Title: Elovl6, Very long chain fatty acid elongase 6 in Rattus norvegicus

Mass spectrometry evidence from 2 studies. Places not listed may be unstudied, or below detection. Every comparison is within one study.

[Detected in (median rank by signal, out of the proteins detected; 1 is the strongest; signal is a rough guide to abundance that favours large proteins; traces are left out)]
* INS-1E cells  #4800 of 10000 (1 study)

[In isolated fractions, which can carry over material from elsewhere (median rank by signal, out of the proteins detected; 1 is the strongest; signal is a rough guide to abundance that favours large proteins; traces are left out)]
* INS-1E cells, membranes  #2600 of 9300 (1 study)

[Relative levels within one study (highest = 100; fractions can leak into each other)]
* fractions of INS-1E cells: membranes 100, whole 35

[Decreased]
* primary cells from DMBA-induced mammary tumours of female Wistar rats, expanded in culture; 3D spheroid culture vs 2D monolayer culture: quantified only in 2D monolayer (n=5)

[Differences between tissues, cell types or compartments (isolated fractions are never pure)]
* Rattus norvegicus INS-1E cells; membrane fraction vs total lysate: 2.2× higher (n=3)
* Rattus norvegicus INS-1E cells; nucleus vs total lysate: quantified only in total (n=3)